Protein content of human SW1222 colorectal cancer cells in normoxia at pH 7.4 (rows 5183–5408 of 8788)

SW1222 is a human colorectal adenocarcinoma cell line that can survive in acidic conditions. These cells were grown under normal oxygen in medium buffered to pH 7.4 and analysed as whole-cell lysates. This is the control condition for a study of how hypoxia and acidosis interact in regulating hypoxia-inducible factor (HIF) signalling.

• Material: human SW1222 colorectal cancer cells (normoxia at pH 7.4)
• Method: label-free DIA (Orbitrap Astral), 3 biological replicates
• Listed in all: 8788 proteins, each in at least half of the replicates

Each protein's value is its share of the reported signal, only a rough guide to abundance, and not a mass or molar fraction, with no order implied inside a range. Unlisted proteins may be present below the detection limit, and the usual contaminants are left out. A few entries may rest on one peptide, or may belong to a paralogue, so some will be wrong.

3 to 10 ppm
• ABHD17B
• ABL2
• ADAM17
• AGA
• AKTIP
• ANO6
• ARHGEF5
• ARID4A
• ARMH3
• ASRGL1
• ATP8B1
• BCAM
• BICDL2
• BRD1
• BSPRY
• C3orf20
• CAAP1
• CCDC186
• CCDC91
• CCNK
• CCNL1
• CDCA8
• CDK16
• CENPQ
• CENPW
• CERS6
• CFTR
• CNOT7
• COL6A1
• CREBZF
• CTDP1
• CXorf38
• CYLD
• CYP4F12
• DBF4
• DBN1
• DDX12P
• DNLZ
• DNPH1
• DNTTIP1
• EHF
• EME1
• EPC1
• FAM83G
• FARP1
• FERMT2
• FGD4
• FMNL2
• FNDC3B
• FOXRED2
• FPGT
• FRK
• FTSJ1
• FUT4
• GALNT7
• GAS2L1
• GATC
• GDAP2
• GDPGP1
• GEMIN8
• GGA3
• GGPS1
• GGT6
• GIGYF1
• GMEB1
• GPC4
• GPR107
• GPR15LG
• GPR180
• GPR89A/GPR89B
• GPRC5C
• GSTCD
• GTF2H2C
• HIKESHI
• HOMER2
• IFRD2
• IFT74
• IKBKB
• INTS15
• IPO13
• ITGA3
• ITGA5
• KHK
• KIDINS220
• KIF13B
• KIFAP3
• KLHL11
• LRP6
• LRRC20
• LRRC8E
• LZIC
• MACO1
• MANBA
• MAP2K7
• MAPKAP1
• MAU2
• MBD1
• METTL17
• MFSD8
• MICAL3
• MIGA2
• MLXIP
• MPV17
• MPZL1
• MRPL30
• MT-ATP8
• MTRFR
• N4BP1
• N4BP2
• NCOA6
• NDUFAF6
• NENF
• NFX1
• NHEJ1
• NHSL3
• NOM1
• NPAT
• NPC1
• NRBP1
• NRXN3
• NSMCE3
• OC90
• ODF2
• OSBPL2
• PAN3
• PCGF2
• PDK1
• PHF12
• PIBF1
• PIGS
• PIK3C2B
• PKN1
• PMS2P11
• POFUT2
• POLG2
• POLR3B
• POMGNT1
• POMP
• PRKAB1
• PRODH
• PRR12
• PRR15
• PRSS8
• PTAR1
• PTPMT1
• PUM2
• PXMP2
• PYROXD1
• RAB8B
• RAI1
• RASA1
• RASAL2
• RBM45
• RBMXL1
• RFX7
• RHBDF2
• RIPK3
• RNF25
• RPAP1
• RPS6KB1
• SCEL
• SCML2
• SDCCAG8
• SETX
• SH3PXD2A
• SLC12A7
• SLC35A2
• SMARCAD1
• SMG5
• SMG8
• SNX30
• SOD3
• SORBS3
• SOS1
• SPNS1
• SPRYD3
• SPTBN2
• STARD3NL
• STARD9
• SYT10
• TANC2
• TANK
• TARS3
• TASOR2
• TCAF1
• TDP1
• TDRD7
• TGFB1
• THADA
• TJAP1
• TMED2
• TMEM131
• TMEM263
• TMEM97
• TNRC6C
• TRAF3
• TRAF3IP2
• TSC1
• TSC22D2
• TSEN15
• TSEN54
• TSKU
• TSPAN14
• TTF1
• TUFT1
• TYW1
• UBE2E3
• UBL7
• UPF3B
• USE1
• UXT
• VAV2
• VPS18
• WDR37
• WDR76
• WWP1
• ZBTB11
• ZDHHC13
• ZDHHC4
• ZFC3H1
• ZNF217
• ZNF267
• ZNF346
• ZNF444
• ZNF503
• ZNRD2